# Danio rerio sterile alpha motif and leucine zipper containing kinase AZK (zak)

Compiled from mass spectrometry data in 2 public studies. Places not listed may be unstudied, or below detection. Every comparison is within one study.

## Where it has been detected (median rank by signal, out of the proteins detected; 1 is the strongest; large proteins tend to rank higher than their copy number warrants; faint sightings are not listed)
atrium | #1800 of 5300 (1 study)
ventricle | #1900 of 5000 (1 study)
larval trunk | #3800 of 5700 (1 study)